Title: PA 42:2

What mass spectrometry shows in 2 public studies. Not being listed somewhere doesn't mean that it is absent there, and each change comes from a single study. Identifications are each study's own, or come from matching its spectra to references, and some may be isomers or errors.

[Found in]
kidney (Mus musculus) | 1 study
blood plasma (Mus musculus) | 1 study
retina (Mus musculus) | 1 study
sciatic nerve (Mus musculus) | 1 study
Neuro2A cells (Mus musculus) | 1 study